**Chaperone protein DnaK (dnaK), Pseudomonas putida**

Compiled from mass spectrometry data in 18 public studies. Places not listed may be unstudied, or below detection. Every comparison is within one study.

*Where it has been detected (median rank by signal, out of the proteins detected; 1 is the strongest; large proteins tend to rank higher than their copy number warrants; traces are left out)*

* cultured cells [rank 13 of 2000 (17 studies, middle half 6 to 22)]

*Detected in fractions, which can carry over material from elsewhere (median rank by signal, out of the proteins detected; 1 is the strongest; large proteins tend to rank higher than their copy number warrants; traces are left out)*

* cultured cells, membranes [rank 53 of 2400 (1 study)]
* cultured cells, culture medium [rank 31 of 470 (1 study)]

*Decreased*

* membrane-enriched fraction of cultured Pseudomonas putida BIRD-1 ΔaepXVW mutant cells | 2-aminoethylphosphonate as sole phosphorus source vs low phosphate | 1.7-fold (n=3)
* cells of engineered Pseudomonas putida KT2440 strains | evolved strain LSM1 vs parental strain JE3692, both in high sugar mixture medium | 1.6-fold (n=4)
* Pseudomonas putida KT2440 cells in early exponential growth | 30 mM NaF vs no NaF in PP_3125 deletion | 1.9-fold (n=3)